TTN Titin, Homo sapiens (entries 1 to 267 of 802)

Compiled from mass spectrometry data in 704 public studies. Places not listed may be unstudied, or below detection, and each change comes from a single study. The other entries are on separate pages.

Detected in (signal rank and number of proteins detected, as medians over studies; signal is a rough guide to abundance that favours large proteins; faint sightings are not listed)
- left atrial appendage; no. 1 of 2200 (1 study)
- heart left ventricle; no. 2 of 4300 (4 studies, 2 to 81)
- stem cell-derived cardiomyocyte aggregates; no. 2 of 4000 (1 study)
- iPSC-derived cardioids; no. 6 of 4600 (1 study)
- muscle-tendon tissue; no. 10 of 3000 (1 study)
- right atrium; no. 18 of 5200 (2 studies, 2 to 34)
- skeletal muscle fibers; no. 19 of 2200 (7 studies, 2 to 110)
- left atrium; no. 31 of 5300 (1 study)
- iPSC-derived cardiac cells; no. 36 of 6800 (1 study)
- left ventricle; no. 38 of 5000 (5 studies, 2 to 250)
- interventricular septum; no. 46 of 5400 (1 study)
- type 2 skeletal muscle fibers; no. 28 of 1900 (1 study)
- type 1 skeletal muscle fibers; no. 32 of 1900 (1 study)
- skeletal muscle; no. 37 of 2100 (17 studies, middle half 19 to 77)
- heart; no. 51 of 2800 (5 studies, 2 to 150)
- soleus muscle; no. 70 of 4700 (2 studies, 47 to 92)
- myocardium; no. 59 of 2800 (1 study)
- skeletal muscle interstitial fluid; no. 23 of 380 (1 study)
- pericytes (Homo sapiens with Human immunodeficiency virus 1 with Severe acute respiratory syndrome coronavirus 2); no. 98 of 6500 (1 study)
- cardiac organoids; no. 77 of 3900 (1 study)
- pericytes (Homo sapiens with Severe acute respiratory syndrome coronavirus 2); no. 110 of 6500 (1 study)
- right atrial appendage; no. 83 of 3900 (1 study)
- cardiac microtissue; no. 86 of 3300 (1 study)
- LN-18 cells; no. 73 of 2300 (1 study)
- dermal interstitial fluid; no. 62 of 1300 (1 study)
- pelvis; no. 130 of 5400 (1 study)
- vertebra; no. 150 of 5700 (1 study)
- iPSC-derived cardiomyocytes; no. 140 of 4600 (8 studies, middle half 7 to 880)
- vertebral bone marrow; no. 57 of 760 (1 study)
- mitral valve; no. 90 of 1900 (2 studies, 71 to 110)
- vertebra bone marrow; no. 160 of 5400 (1 study)
- CD34+ bone marrow cells; no. 140 of 4100 (1 study)
- pelvis bone marrow; no. 170 of 5500 (1 study)
- skull; no. 160 of 4200 (2 studies, 93 to 220)
- pericytes; no. 200 of 6500 (1 study)
- stool; no. 50 of 370 (1 study)
- gut microbiome (microbial community with Homo sapiens); no. 77 of 790 (1 study)
- NP/inner annulus fibrosus; no. 87 of 990 (1 study)
- nucleus pulposus; no. 84 of 830 (1 study)
- outer annulus fibrosus; no. 120 of 1500 (1 study)
- CHP-212 cells; no. 140 of 1900 (1 study)
- high-grade glioma; no. 200 of 3500 (2 studies, 110 to 280)
- meninges; no. 180 of 2800 (2 studies, 50 to 320)
- frontal lobe; no. 190 of 3000 (1 study)
- inner annulus fibrosus; no. 120 of 970 (1 study)
- SEM cells; no. 360 of 8100 (1 study)
- oral squamous cell carcinoma; no. 270 of 4600 (1 study)
- subcutaneous adipose tissue; no. 320 of 3900 (3 studies, 220 to 1100)
- T-ALL cells; no. 250 of 2100 (1 study)
- amniotic fluid; no. 230 of 1800 (1 study)
- 786-O cells; no. 260 of 2200 (1 study)
- platelet-rich fibrin; no. 75 of 180 (1 study)
- hTERT RPE-1 cells; no. 370 of 3800 (1 study)
- rectal cancer; no. 390 of 4000 (1 study)
- feces (microbial community with Homo sapiens); no. 85 of 180 (3 studies, 59 to 1100)
- visceral adipose tissue; no. 280 of 1600 (1 study)
- feces; no. 180 of 610 (1 study)
- DAOY cells; no. 630 of 7000 (1 study)
- meningioma; no. 350 of 2100 (1 study)
- thoracic aorta; no. 680 of 6800 (1 study)
- OCI-AML3 cells; no. 540 of 4100 (1 study)
- anus; no. 430 of 2600 (1 study)
- Panc-1 cells; no. 660 of 5900 (6 studies, 120 to 2300)
- myotubes; no. 430 of 2500 (3 studies, 380 to 990)
- intestinal epithelial cell monolayers; no. 650 of 5500 (1 study)
- left ventricle myocardium; no. 470 of 2700 (3 studies, 50 to 550)
- epithelial cells; no. 490 of 2900 (1 study)
- Mast97 cells; no. 860 of 8700 (1 study)
- municipal wastewater influent (microbial community with Homo sapiens); no. 900 of 9000 (1 study)
- KCNR cells; no. 890 of 8700 (1 study)
- blood plasma; no. 230 of 540 (10 studies, middle half 200 to 260)
- iPSC-derived myoblasts; no. 750 of 5700 (1 study)
- oral squamous cell carcinoma tissue; no. 410 of 1700 (1 study)
- MAST109 cells; no. 980 of 8700 (1 study)
- pluripotent stem cell-derived neurons; no. 690 of 4100 (1 study)
- HEK293T cells (Homo sapiens with Human immunodeficiency virus 2); no. 310 of 820 (1 study)
- exhaled breath condensate (Homo sapiens with Mycobacterium tuberculosis); no. 170 of 240 (1 study)
- thyroid gland; no. 690 of 4000 (3 studies, 100 to 2700)
- BxPC-3 cells; no. 530 of 2400 (1 study)
- hair shaft; no. 230 of 440 (1 study)
- OE19 cells; no. 650 of 3200 (1 study)
- HEK293T cells (Homo sapiens with Human immunodeficiency virus 1); no. 320 of 800 (1 study)
- right ventricle myocardium; no. 590 of 2600 (1 study)
- cerebellar cortex; no. 460 of 1500 (1 study)
- patient-derived glioblastoma cells; no. 770 of 4100 (1 study)
- urine; no. 470 of 1500 (9 studies, middle half 260 to 550)
- sural nerve; no. 370 of 920 (1 study)
- OE33 cells; no. 920 of 5500 (1 study)
- cerebral cortex; no. 880 of 4700 (2 studies, 580 to 1200)
- epidermis; no. 560 of 1900 (1 study)
- SUP-T1 cells; no. 750 of 3100 (1 study)
- frontal cortex; no. 870 of 4100 (3 studies, 600 to 1300)
- cultured cancer cells; no. 1200 of 8300 (1 study)
- skeletal muscle myotubes; no. 810 of 3600 (1 study)
- blood; no. 800 of 3400 (1 study)
- CD8+ T cells; no. 710 of 2600 (1 study)
- Capan-2 cells; no. 680 of 2300 (2 studies, 460 to 900)
- pancreatic tumor epithelium; no. 820 of 3200 (1 study)
- tonsil; no. 880 of 3600 (2 studies, 470 to 1300)
- HPB-ALL cells; no. 840 of 3200 (1 study)
- occipital artery; no. 970 of 4200 (1 study)
- colorectal adenoma; no. 1200 of 6300 (2 studies, 100 to 2300)
- 3D bone model; no. 870 of 3300 (1 study)
- P12-ICHIKAWA cells; no. 880 of 3300 (1 study)
- HPAC cells; no. 720 of 2200 (2 studies, 700 to 740)
- CHME3 cells; no. 950 of 3800 (1 study)
- neural stem cell spheroids; no. 800 of 2600 (1 study)
- MO3.13 cells; no. 870 of 3100 (1 study)
- CCRF-CEM cells; no. 940 of 3600 (1 study)
- myoblasts (Homo sapiens with Zika virus); no. 900 of 3300 (1 study)
- MOLT-16 cells; no. 910 of 3400 (1 study)
- tumor; no. 1300 of 6200 (1 study)
- peripheral blood leukocytes; no. 1000 of 4100 (1 study)
- macrophages; no. 1000 of 3900 (1 study)
- cerebral organoids; no. 1100 of 4700 (4 studies, 490 to 2100)
- hepatocyte spheroids; no. 960 of 3400 (2 studies, 610 to 1300)
- metastatic pancreatic ductal adenocarcinoma tumor; no. 1400 of 7000 (1 study)
- CFPAC-1 cells; no. 770 of 2200 (2 studies, 710 to 820)
- A673 cells; no. 1300 of 5900 (2 studies, 510 to 2100)
- MRC-5 cells; no. 1000 of 3600 (2 studies, 370 to 1600)
- SH-SY5Y cells; no. 1500 of 7900 (6 studies, 910 to 6400)
- colon organoids; no. 1500 of 7500 (1 study)
- PEER cells; no. 990 of 3400 (1 study)
- H1944 cells; no. 880 of 2700 (1 study)
- dental pulp stem cells; no. 1100 of 4400 (1 study)
- tumor interstitial fluid; no. 820 of 2200 (1 study)
- umbilical vein endothelial cells; no. 1100 of 3700 (2 studies, 310 to 1800)
- KARPAS-45 cells; no. 1000 of 3400 (1 study)
- RH36 cells; no. 1100 of 4300 (1 study)
- mesenchymal stem cells; no. 1500 of 6900 (2 studies, 940 to 2000)
- myoblasts; no. 1000 of 3400 (1 study)
- SCC13 cells; no. 1200 of 4400 (1 study)
- LGG275 astrocytoma cells; no. 1300 of 5300 (1 study)
- iPSC-derived astrocytes (Homo sapiens with JC polyomavirus); no. 1500 of 7600 (1 study)
- PSN1 cells; no. 1700 of 8900 (1 study)
- aortic smooth muscle cells; no. 1300 of 5300 (1 study)
- IMR-90 cells; no. 1600 of 7500 (1 study)
- H1299 cells; no. 1400 of 5700 (2 studies, 98 to 2600)
- adipose-derived stem cells; no. 1000 of 3100 (1 study)
- A549 cells (Homo sapiens with Simian adenovirus Y25 with Severe acute respiratory syndrome coronavirus 2); no. 1500 of 6400 (1 study)
- upper respiratory tract swabs (Homo sapiens with Severe acute respiratory syndrome coronavirus 2); no. 650 of 1200 (1 study)
- sweat; no. 570 of 920 (2 studies, 560 to 580)
- HepaRG cells; no. 920 of 2400 (1 study)
- pancreatic stellate cells; no. 610 of 1000 (1 study)
- articular cartilage; no. 1200 of 3800 (2 studies, 210 to 2100)
- pancreatic neuroendocrine neoplasm; no. 1600 of 7000 (1 study)
- Ewing sarcoma xenograft tumors (Homo sapiens with Mus musculus); no. 1400 of 5600 (1 study)
- A375 cells; no. 1400 of 5400 (8 studies, middle half 1100 to 2000)
- colorectal tumor; no. 1400 of 5100 (4 studies, 99 to 1600)
- A549 cells (Homo sapiens with Influenza B virus); no. 1400 of 5300 (1 study)
- medulloblastoma; no. 1600 of 7200 (1 study)
- epidermal keratinocytes; no. 1100 of 3400 (2 studies, 140 to 2100)
- chronic lymphocytic leukemia cells; no. 1100 of 3400 (2 studies, 710 to 1500)
- ERα-CALUX cells; no. 1300 of 4700 (1 study)
- C1R cells; no. 930 of 2200 (1 study)
- HSB-2 cells; no. 1100 of 3300 (1 study)
- EGI-1 cells; no. 1500 of 5800 (1 study)
- OV81.2 cells; no. 1700 of 7200 (1 study)
- sonicate fluid; no. 860 of 1900 (2 studies, 110 to 1600)
- AGS cells; no. 1400 of 5200 (2 studies, 1400 to 1500)
- PNT1A cells; no. 1500 of 5300 (1 study)
- PL45 cells; no. 1000 of 2500 (1 study)
- RKO cells; no. 1500 of 5200 (5 studies, 450 to 2500)
- sperm; no. 1400 of 4500 (4 studies, 110 to 3400)
- aortic endothelial cells; no. 1200 of 3700 (1 study)
- glioblastoma cells; no. 1400 of 5000 (6 studies, 68 to 3600)
- bone marrow mesenchymal stem cells; no. 1400 of 4400 (2 studies, 95 to 2600)
- LOUCY cells; no. 1200 of 3600 (1 study)
- HL-60 cells; no. 900 of 1900 (2 studies, 870 to 930)
- U937 cells; no. 1400 of 4900 (5 studies, 590 to 5000)
- THP-1 macrophages; no. 1000 of 2600 (3 studies, 760 to 1600)
- RPTEC/TERT1 cells; no. 1200 of 3300 (2 studies, 540 to 1900)
- bronchial epithelial cells (Homo sapiens with Severe acute respiratory syndrome coronavirus 2); no. 1500 of 5400 (1 study)
- SW620 cells; no. 1700 of 6800 (3 studies, 1500 to 1900)
- skin fibroblasts; no. 1300 of 4100 (5 studies, 420 to 2200)
- liver; no. 1400 of 4700 (12 studies, middle half 960 to 2000)
- bronchial epithelial cells (Homo sapiens with Severe acute respiratory syndrome-related coronavirus); no. 1600 of 5400 (1 study)
- A549-ACE2 cells (Homo sapiens with Severe acute respiratory syndrome-related coronavirus); no. 1600 of 5700 (1 study)
- 451Lu cells; no. 1400 of 4000 (1 study)
- PC-3 cells; no. 1800 of 6600 (6 studies, 1200 to 4800)
- bronchial epithelial cells; no. 1600 of 5500 (1 study)
- H1688 cells; no. 1000 of 2200 (1 study)
- midbrain organoids; no. 1100 of 2500 (1 study)
- T-REx-293 cells; no. 1800 of 7100 (2 studies, 1100 to 2500)
- granulosa cells; no. 1300 of 3700 (2 studies, 1200 to 1400)
- HEK293T cells (Homo sapiens with Severe acute respiratory syndrome coronavirus 2); no. 1600 of 5200 (1 study)
- lung; no. 1800 of 6600 (2 studies, 1300 to 2300)
- CD34+ hematopoietic stem/progenitor cells; no. 1800 of 7000 (1 study)
- KGN cells; no. 1300 of 3800 (2 studies, 810 to 1900)
- femoral artery; no. 1300 of 3600 (1 study)
- iPSC-derived astrocytes; no. 1800 of 6800 (4 studies, 1500 to 4900)
- PANC-1 and stellate cell co-culture; no. 1000 of 2200 (1 study)
- blood platelets; no. 970 of 1900 (1 study)
- prostate cancer organoids; no. 1900 of 7100 (1 study)
- enteroids; no. 1800 of 6300 (1 study)
- JSQ-3 cells; no. 1300 of 3300 (1 study)
- DLD-1 cells; no. 1400 of 3800 (5 studies, 1200 to 6600)
- embryonic stem cells; no. 1900 of 7100 (4 studies, 1200 to 3300)
- T cells; no. 1500 of 4400 (3 studies, 1200 to 2800)
- temporal cortex; no. 1500 of 4300 (1 study)
- liver spheroids; no. 1800 of 5900 (1 study)
- peripheral blood leukemia cells; no. 1800 of 5700 (2 studies, 1400 to 2200)
- gingival fibroblasts (Homo sapiens with Human alphaherpesvirus 1); no. 1700 of 5200 (1 study)
- dermal fibroblasts; no. 1800 of 5700 (7 studies, 500 to 4500)
- pancreatic cancer cells; no. 1900 of 6300 (1 study)
- A549 cells (Homo sapiens with Severe acute respiratory syndrome coronavirus 2); no. 1600 of 4500 (3 studies, 780 to 3100)
- dorsolateral prefrontal cortex; no. 1300 of 2800 (1 study)
- HepG2 cells; no. 2000 of 7200 (10 studies, middle half 1200 to 3500)
- HEK293T cells; no. 1900 of 6000 (20 studies, middle half 1300 to 2600)
- lentoid bodies; no. 2200 of 8700 (1 study)
- hepatocytes; no. 1500 of 4100 (5 studies, 1400 to 2200)
- 2102Ep cells; no. 1400 of 3200 (1 study)
- Caco-2 cells; no. 1800 of 5500 (4 studies, 510 to 2500)
- MRC-5 cells (Homo sapiens with Simian adenovirus Y25 with Severe acute respiratory syndrome coronavirus 2); no. 1900 of 5900 (1 study)
- HCT116 cells; no. 1800 of 5300 (19 studies, middle half 1100 to 2300)
- SCaBER cells; no. 1800 of 5400 (1 study)
- OVCAR-3 cells; no. 2100 of 7300 (1 study)
- BT-549 cells; no. 2200 of 7500 (1 study)
- surgical drain fluid; no. 1000 of 1700 (1 study)
- A549 cells; no. 2000 of 6300 (14 studies, middle half 1400 to 3700)
- HepAD38 cells; no. 1700 of 4400 (1 study)
- OV231 cells; no. 2100 of 7200 (1 study)
- HGEK-16 gingival keratinocytes (Homo sapiens with Aggregatibacter actinomycetemcomitans); no. 1500 of 3300 (1 study)
- AMO-1 cells; no. 1300 of 2600 (1 study)
- HGEK-16 gingival keratinocytes (Homo sapiens with Aggregatibacter aphrophilus with Aggregatibacter actinomycetemcomitans); no. 1500 of 3300 (1 study)
- H1975 cells; no. 1400 of 3000 (1 study)
- blood neutrophils; no. 1500 of 3400 (2 studies, 220 to 2800)
- HGEK-16 gingival keratinocytes (Homo sapiens with Aggregatibacter aphrophilus); no. 1500 of 3300 (1 study)
- nasal secretions; no. 960 of 1400 (1 study)
- osteosarcoma cells; no. 2200 of 7100 (1 study)
- RPE1 cells; no. 1400 of 3000 (3 studies, 780 to 1600)
- U2OS cells; no. 1800 of 4700 (9 studies, middle half 1000 to 2000)
- iPSC-derived microglia; no. 1800 of 4500 (2 studies, 1200 to 2300)
- podocytes; no. 1400 of 2900 (1 study)
- breast tumor; no. 1700 of 4400 (2 studies, 1700 to 1800)
- H9 embryonic stem cells; no. 1800 of 4600 (1 study)
- SCC61 cells; no. 1500 of 3300 (1 study)
- temporal artery; no. 1700 of 4200 (1 study)
- osteoblasts; no. 2200 of 7100 (1 study)
- bone marrow mesenchymal progenitor cells; no. 1600 of 3500 (1 study)
- HFF-1 cells; no. 2100 of 6500 (2 studies, 94 to 4200)
- iPSC-derived macrophages; no. 2300 of 7200 (2 studies, 1900 to 2700)
- SW480 cells; no. 2100 of 6100 (6 studies, 1000 to 3600)
- colon goblet cells; no. 2200 of 6800 (1 study)
- HAP1 cells; no. 2300 of 7200 (3 studies, 1600 to 2500)
- colon mucosa; no. 1700 of 4000 (2 studies, 1600 to 1900)
- esophagus; no. 1600 of 3400 (3 studies, 430 to 4000)
- iPSC-derived neurons; no. 2200 of 6600 (5 studies, 1100 to 2800)
- SW480 and SW620 cells; no. 1700 of 3700 (1 study)
- neural stem cells; no. 2500 of 8400 (2 studies, 550 to 4500)
- head and neck squamous cell carcinoma tumor; no. 2700 of 9200 (1 study)
- iPSC-derived retinal pigment epithelium; no. 2400 of 7600 (1 study)
- SaOS-2 cells; no. 2300 of 7000 (1 study)
- MCF7 cells; no. 2400 of 7300 (10 studies, middle half 1500 to 3300)
- HGEK-16 gingival keratinocytes; no. 1600 of 3100 (1 study)
- lymphoma cell lines; no. 2700 of 9100 (1 study)
- THP-1 cells; no. 1900 of 4600 (8 studies, middle half 950 to 2300)
- colon; no. 1900 of 4400 (3 studies, 1100 to 2600)
- SK-N-BE(2) cells; no. 2100 of 5600 (1 study)
- 143B cells; no. 1900 of 4500 (1 study)
- Burkitt lymphoma tumor; no. 2000 of 4900 (1 study)
- NCI-H292 cells; no. 2200 of 6000 (1 study)
- HSMM-C3 cells; no. 1900 of 4100 (1 study)
- Flp-In T-REx 293 cells; no. 2600 of 8300 (1 study)
- lung tumor; no. 2100 of 5100 (4 studies, 1000 to 4000)
- SK-N-SH cells (Homo sapiens with Severe acute respiratory syndrome coronavirus 2); no. 2000 of 4600 (1 study)
- SK-N-BE(2) cells (Homo sapiens with Human alphaherpesvirus 3); no. 2200 of 5600 (1 study)